Bordetella pertussis folB – 7,8-dihydroneopterin aldolase [Q7VU55]

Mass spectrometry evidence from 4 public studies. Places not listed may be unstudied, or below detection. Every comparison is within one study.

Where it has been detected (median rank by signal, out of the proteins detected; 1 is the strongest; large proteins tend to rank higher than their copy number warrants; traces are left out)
• cultured cells	#920 of 1500 (3 studies, 590 to 1300)

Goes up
• Bordetella pertussis Tohama I cultured in Steiner-Scholte medium | iron-depleted vs iron-replete medium, hfq mutant | 1.7× (n=4)

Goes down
• TCA-precipitated culture supernatant of Bordetella pertussis Tohama I grown in Stainer-Scholte medium | JN1 rplN 5'-UTR mutant vs wild type | 2.6× (n=3)